## SAOUHSC_00158 – PTS system MurNAc-GlcNAc-specific EIIBC component in Staphylococcus aureus

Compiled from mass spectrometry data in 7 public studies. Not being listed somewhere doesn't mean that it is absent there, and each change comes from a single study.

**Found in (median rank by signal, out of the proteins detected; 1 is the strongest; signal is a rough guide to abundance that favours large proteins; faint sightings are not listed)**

cultured cells | #520 of 1600 (6 studies, 340 to 1100)

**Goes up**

monensin-resistant mutant 2 vs susceptible parent strain [Staphylococcus aureus USA300 JE2 strains grown in Mueller-Hinton broth]: 1.3x (n=2)
monensin-resistant mutant 3 vs susceptible parent strain [Staphylococcus aureus USA300 JE2 strains grown in Mueller-Hinton broth]: 1.3x (n=2)
monensin-resistant mutant 4 vs susceptible parent strain [Staphylococcus aureus USA300 JE2 strains grown in Mueller-Hinton broth]: 2.3x (n=2)

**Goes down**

3.13 µM I16 vs DMSO, exponential phase [Staphylococcus aureus NCTC 8325 cultures in exponential growth phase]: 2.1x (n=3)
3.13 µM I16 vs DMSO, stationary phase [Staphylococcus aureus NCTC 8325 cultures in stationary growth phase]: 2.2x (n=3)